## CHLRE_02g095082v5 Nucleosome assembly protein in Chlamydomonas reinhardtii

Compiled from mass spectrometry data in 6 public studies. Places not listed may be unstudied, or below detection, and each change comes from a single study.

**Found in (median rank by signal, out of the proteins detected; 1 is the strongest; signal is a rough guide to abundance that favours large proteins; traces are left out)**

• cultured cells — #2500 of 6200 (4 studies, 1300 to 3000)

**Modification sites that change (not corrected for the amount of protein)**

• S81 phosphorylation (CHLRE_02g095082v5): high light for 24 h vs normal light — Chlamydomonas reinhardtii cells grown photoautotrophically in TP medium (strains CC-124, CC-125 and CC-4375 IFT46::YFP) — 2.4-fold higher (n=12)
• S81 phosphorylation (CHLRE_02g095082v5): PetD ΔN vs wild type — Chlamydomonas reinhardtii cells — 4.2-fold higher (n=4)